== TG 18:1_18:1_20:2 ==

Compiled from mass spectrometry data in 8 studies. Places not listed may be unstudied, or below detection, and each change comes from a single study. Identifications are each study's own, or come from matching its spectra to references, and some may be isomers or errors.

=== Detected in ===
* whole body (Haemonchus contortus): 1 study
* HEK293 cells (Homo sapiens): 1 study
* bone (Homo sapiens): 1 study
* A375 cells (Homo sapiens): 1 study
* blood plasma (Homo sapiens): 1 study
* adrenal gland (Mus musculus): 1 study
* eye (Mus musculus): 1 study
* lung (Mus musculus): 1 study
* lung (Mus musculus with Mycobacterium tuberculosis): 1 study
* liver (Mus musculus): 1 study
* CD8+ T cells (Mus musculus): 1 study

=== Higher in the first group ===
* blood plasma of adult human donors; Alport syndrome vs healthy control: 1.5-fold (n=20)
* blood plasma of adult human donors; diabetic kidney disease vs healthy control: 1.9-fold (n=15)

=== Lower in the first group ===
* lung of adult female BALB/c mice; 12 weeks after Mycobacterium tuberculosis infection vs uninfected: 1.5-fold (n=5)